## NCU00451, S-adenosyl-L-methionine-dependent methyltransferase, Neurospora crassa

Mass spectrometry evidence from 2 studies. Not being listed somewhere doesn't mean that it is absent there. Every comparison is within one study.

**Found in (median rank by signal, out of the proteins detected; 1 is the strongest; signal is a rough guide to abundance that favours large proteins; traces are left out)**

- cultured cells: rank 1200 of 3600 (1 study)
- conidia: rank 1800 of 3600 (1 study)
- mycelium: rank 2400 of 3600 (1 study)